# CCDC9, Coiled-coil domain containing 9, Sus scrofa

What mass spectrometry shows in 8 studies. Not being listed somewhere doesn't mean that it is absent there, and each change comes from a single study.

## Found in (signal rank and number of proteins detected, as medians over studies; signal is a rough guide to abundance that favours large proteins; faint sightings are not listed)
- granulosa cells	no. 1500 of 4300 (1 study)
- endometrium	no. 1800 of 5100 (1 study)
- liver	no. 3000 of 5600 (1 study)
- pancreatic ductal organoids	no. 3800 of 8300 (1 study)
- pancreas	no. 3500 of 6500 (2 studies, 2800 to 4200)
- lung	no. 3000 of 4600 (1 study)
- anterior pituitary cells	no. 4100 of 6400 (1 study)